## Proteins co-purifying with altSFPQ in arsenite-stressed mouse N2A cells

altSFPQ is an SFPQ isoform without a nuclear localisation signal, with a distinct C terminus and reduced phase separation; it is enriched in the cytoplasm, and its transcript rises under stress and in ALS models. The HA-tagged human isoform was expressed in mouse N2A neuroblastoma cells and immunoprecipitated after oxidative stress with sodium arsenite. Co-purifying proteins were compared with a stressed empty-vector control.

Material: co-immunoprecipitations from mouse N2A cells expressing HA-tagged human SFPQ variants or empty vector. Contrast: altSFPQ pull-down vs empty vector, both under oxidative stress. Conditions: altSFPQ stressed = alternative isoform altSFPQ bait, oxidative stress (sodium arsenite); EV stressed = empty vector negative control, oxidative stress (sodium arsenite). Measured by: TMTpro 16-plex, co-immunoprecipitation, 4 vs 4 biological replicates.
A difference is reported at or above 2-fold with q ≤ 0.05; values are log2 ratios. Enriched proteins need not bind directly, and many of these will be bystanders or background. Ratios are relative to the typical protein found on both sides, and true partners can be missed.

Of 3138 proteins compared, 114 were enriched.

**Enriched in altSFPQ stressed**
Rbmx, RNA-binding motif protein, X chromosome [Q9WV02]  +3.3, 4/4 agree
Sfpq, Splicing factor, proline- and glutamine-rich [Q8VIJ6]  +2.9, 4/4 agree
Pspc1, Paraspeckle component 1 [Q8R326]  +2.7, 4/4 agree
Nono, Non-POU domain-containing octamer-binding protein [Q99K48]  +2.5, 4/4 agree
Hnrnpdl, Heterogeneous nuclear ribonucleoprotein D-like [Q9Z130]  +2.5, 4/4 agree
Mov10, Putative helicase MOV-10 [P23249]  +2.4, 4/4 agree
Ybx1, Y-box-binding protein 1 [P62960]  +2.3, 4/4 agree
Pum2, Pumilio homolog 2 [Q80U58]  +2.3, 4/4 agree
Ilf3, Interleukin enhancer-binding factor 3 [Q9Z1X4]  +2.2, 4/4 agree
Elavl3, ELAV-like protein 3 [Q60900]  +2.2, 4/4 agree
Fubp1, Far upstream element-binding protein 1 [Q91WJ8]  +2.1, 2/2 agree
Caprin1, Caprin-1 [Q60865]  +2.0, 4/4 agree
Eif2ak2, Interferon-induced, double-stranded RNA-activated protein kinase [Q03963]  +2.0, 4/4 agree
Elavl4, ELAV-like protein 4 [Q61701]  +2.0, 4/4 agree
Matr3, Matrin-3 [Q8K310]  +2.0, 4/4 agree
Pabpc1, Polyadenylate-binding protein 1 [P29341]  +2.0, 4/4 agree
Klhl12, Kelch-like protein 12 [Q8BZM0]  +2.0, 4/4 agree
G3bp2, Ras GTPase-activating protein-binding protein 2 [P97379]  +2.0, 4/4 agree
Larp1, La-related protein 1 [Q6ZQ58]  +1.9, 4/4 agree
Usp10, Ubiquitin carboxyl-terminal hydrolase 10 [P52479]  +1.9, 4/4 agree
Syncrip, Heterogeneous nuclear ribonucleoprotein Q [Q7TMK9]  +1.9, 4/4 agree
FAM120A, Constitutive coactivator of PPAR-gamma-like protein 1 [Q6A0A9]  +1.9, 4/4 agree
Lsm12, Protein LSM12 [Q9D0R8]  +1.9, 4/4 agree
Fus, RNA-binding protein FUS [P56959]  +1.8, 4/4 agree
Purb, Transcriptional regulator protein Pur-beta [O35295]  +1.8, 4/4 agree
Tnrc6a, Trinucleotide repeat-containing gene 6A protein [Q3UHK8]  +1.8, 4/4 agree
Hnrnpab, Heterogeneous nuclear ribonucleoprotein A/B [Q99020]  +1.8, 4/4 agree
Pura, Transcriptional activator protein Pur-alpha [P42669]  +1.8, 4/4 agree
Ilf2, Interleukin enhancer-binding factor 2 [Q9CXY6]  +1.8, 4/4 agree
Strbp, Spermatid perinuclear RNA-binding protein [Q91WM1]  +1.8, 4/4 agree
Ythdf2, YTH domain-containing family protein 2 [Q91YT7]  +1.8, 2/2 agree
Paip2, Polyadenylate-binding protein-interacting protein 2 [Q9D6V8]  +1.8, 4/4 agree
Raly, RNA-binding protein Raly [Q64012]  +1.8, 4/4 agree
Tial1, Nucleolysin TIAR [P70318]  +1.7, 4/4 agree
Dhx9, ATP-dependent RNA helicase A [O70133]  +1.7, 4/4 agree
Znf385a, Zinc finger protein 385A [Q8VD12]  +1.7, 4/4 agree
Atxn2l, Ataxin-2-like protein [Q7TQH0]  +1.6, 4/4 agree
Fam98a, Protein FAM98A [Q3TJZ6]  +1.6, 4/4 agree
Ncbp2, Nuclear cap-binding protein subunit 2 [Q9CQ49]  +1.6, 4/4 agree
Eif4g1, Eukaryotic translation initiation factor 4 gamma 1 [Q6NZJ6]  +1.6, 4/4 agree
Casc3, Protein CASC3 [Q8K3W3]  +1.6, 4/4 agree
Dhx30, ATP-dependent RNA helicase DHX30 [Q99PU8]  +1.6, 4/4 agree
Ptbp3, Polypyrimidine tract-binding protein 3 [Q8BHD7]  +1.6, 4/4 agree
Igf2bp3, Insulin-like growth factor 2 mRNA-binding protein 3 [Q9CPN8]  +1.6, 4/4 agree
Elavl1, ELAV-like protein 1 [P70372]  +1.6, 4/4 agree
Stau2, Double-stranded RNA-binding protein Staufen homolog 2 [Q8CJ67]  +1.6, 4/4 agree
Apobec3, DNA dC->dU-editing enzyme APOBEC-3 [Q99J72]  +1.6, 4/4 agree
Atxn2, Ataxin-2 [O70305]  +1.5, 4/4 agree
Msi1, RNA-binding protein Musashi homolog 1 [Q61474]  +1.5, 4/4 agree
Fam120c, Constitutive coactivator of PPAR-gamma-like protein 2 [Q8C3F2]  +1.5, 4/4 agree
Hnrnpc, Heterogeneous nuclear ribonucleoproteins C1/C2 [Q9Z204]  +1.5, 4/4 agree
G3bp1, Ras GTPase-activating protein-binding protein 1 [P97855]  +1.5, 4/4 agree
Helz, Probable helicase with zinc finger domain [Q6DFV5]  +1.5, 4/4 agree
Paip1, Polyadenylate-binding protein-interacting protein 1 [Q8VE62]  +1.5, 4/4 agree
Rbms2, RNA-binding motif, single-stranded-interacting protein 2 [Q8VC70]  +1.5, 4/4 agree
Fmr1, Fragile X messenger ribonucleoprotein 1 [P35922]  +1.5, 4/4 agree
Pcbp3, Poly(rC)-binding protein 3 [P57722]  +1.5, 4/4 agree
Ybx3, Y-box-binding protein 3 [Q9JKB3]  +1.4, 4/4 agree
Pum1, Pumilio homolog 1 [Q80U78]  +1.4, 4/4 agree
Ptbp1, Polypyrimidine tract-binding protein 1 [P17225]  +1.4, 4/4 agree
Khdrbs1, KH domain-containing, RNA-binding, signal transduction-associated protein 1 [Q60749]  +1.4, 4/4 agree
Ylpm1, YLP motif-containing protein 1 [Q9R0I7]  +1.4, 4/4 agree
Rbm14, RNA-binding protein 14 [Q8C2Q3]  +1.4, 4/4 agree
Hnrnpa3, Heterogeneous nuclear ribonucleoprotein A3 [Q8BG05]  +1.4, 4/4 agree
Prrc2c, Protein PRRC2C [Q3TLH4]  +1.4, 4/4 agree
Ccar2, Cell cycle and apoptosis regulator protein 2 [Q8VDP4]  +1.4, 4/4 agree
Larp4b, La-related protein 4B [Q6A0A2]  +1.4, 4/4 agree
Hnrnpd, Heterogeneous nuclear ribonucleoprotein D0 [Q60668]  +1.4, 4/4 agree
Helz2, 3'-5' exoribonuclease HELZ2 [E9QAM5]  +1.3, 4/4 agree
Ncbp3, Nuclear cap-binding protein subunit 3 [Q8BZR9]  +1.3, 4/4 agree
Rbpms, RNA-binding protein with multiple splicing [Q9WVB0]  +1.3, 4/4 agree
Hnrnpm, Heterogeneous nuclear ribonucleoprotein M [Q9D0E1]  +1.3, 4/4 agree
Ago2, Protein argonaute-2 [Q8CJG0]  +1.3, 4/4 agree
Tnrc6c, Trinucleotide repeat-containing gene 6C protein [Q3UHC0]  +1.3, 4/4 agree
Eif4g3, Eukaryotic translation initiation factor 4 gamma 3 [Q80XI3]  +1.3, 4/4 agree
Pym1, Partner of Y14 and mago [Q8CHP5]  +1.3, 4/4 agree
Eif4e, Eukaryotic translation initiation factor 4E [P63073]  +1.3, 4/4 agree
Phax, Phosphorylated adapter RNA export protein [Q9JJT9]  +1.3, 4/4 agree
Pabpn1, Polyadenylate-binding protein 2 [Q8CCS6]  +1.3, 4/4 agree
Hnrnpul1, Heterogeneous nuclear ribonucleoprotein U-like protein 1 [Q8VDM6]  +1.3, 4/4 agree
Ncbp1, Nuclear cap-binding protein subunit 1 [Q3UYV9]  +1.3, 4/4 agree
Mrps18b, Small ribosomal subunit protein mS40 [Q99N84]  +1.3, 4/4 agree
Hnrnph1, Heterogeneous nuclear ribonucleoprotein H [O35737]  +1.3, 4/4 agree
Tnrc6b, Trinucleotide repeat-containing gene 6B protein [Q8BKI2]  +1.3, 4/4 agree
Mcrip2, MAPK regulated corepressor interacting protein 2 [Q9CQB2]  +1.3, 4/4 agree
Hnrnpa2b1, Heterogeneous nuclear ribonucleoproteins A2/B1 [O88569]  +1.2, 4/4 agree
Cpeb4, Cytoplasmic polyadenylation element-binding protein 4 [Q7TN98]  +1.2, 4/4 agree
Fxr2, RNA-binding protein FXR2 [Q9WVR4]  +1.2, 4/4 agree
Dhx36, ATP-dependent DNA/RNA helicase DHX36 [Q8VHK9]  +1.2, 4/4 agree
Ubap2l, Ubiquitin-associated protein 2-like [Q80X50]  +1.2, 4/4 agree
Tdrd3, Tudor domain-containing protein 3 [Q91W18]  +1.2, 4/4 agree
Rbms1, RNA-binding motif, single-stranded-interacting protein 1 [Q91W59]  +1.2, 4/4 agree
Hnrnpf, Heterogeneous nuclear ribonucleoprotein F [Q9Z2X1]  +1.2, 4/4 agree
Safb, Scaffold attachment factor B1 [D3YXK2]  +1.2, 4/4 agree
Maged1, Melanoma-associated antigen D1 [Q9QYH6]  +1.2, 4/4 agree
R3hdm2, R3H domain-containing protein 2 [Q80TM6]  +1.1, 4/4 agree
Gemin5, Gem-associated protein 5 [Q8BX17]  +1.1, 4/4 agree
Hnrnpu, Heterogeneous nuclear ribonucleoprotein U [Q8VEK3]  +1.1, 4/4 agree
Znf326, DBIRD complex subunit ZNF326 [O88291]  +1.1, 4/4 agree
Otud4, OTU domain-containing protein 4 [B2RRE7]  +1.1, 4/4 agree
Chtop, Chromatin target of PRMT1 protein [Q9CY57]  +1.1, 4/4 agree
Rbfox2, RNA binding protein fox-1 homolog 2 [Q8BP71]  +1.1, 4/4 agree
Mbnl1, Muscleblind-like protein 1 [Q9JKP5]  +1.1, 4/4 agree
Stau1, Double-stranded RNA-binding protein Staufen homolog 1 [Q9Z108]  +1.1, 4/4 agree
Rc3h1, Roquin-1 [Q4VGL6]  +1.1, 4/4 agree
Prrc2a, Protein PRRC2A [Q7TSC1]  +1.1, 4/4 agree
Nufip2, FMR1-interacting protein NUFIP2 [Q5F2E7]  +1.1, 4/4 agree
Tarbp2, RISC-loading complex subunit TARBP2 [P97473]  +1.1, 4/4 agree
Khsrp, Far upstream element-binding protein 2 [Q3U0V1]  +1.1, 4/4 agree
Celf1, CUGBP Elav-like family member 1 [P28659]  +1.1, 4/4 agree
Srsf9, Serine/arginine-rich splicing factor 9 [Q9D0B0]  +1.1, 4/4 agree
Fxr1, RNA-binding protein FXR1 [Q61584]  +1.1, 4/4 agree
Hnrnpa1, Heterogeneous nuclear ribonucleoprotein A1 [P49312]  +1.0, 4/4 agree
Ewsr1, RNA-binding protein EWS [Q61545]  +1.0, 4/4 agree

Among the enriched proteins are the DBHS partners Pspc1 and Nono and many cytoplasmic mRNA and stress granule factors, such as G3bp2, Usp10, Caprin1, Pabpc1 and Larp1. The single-stranded nucleic acid binders Pur-alpha and Pur-beta are also enriched.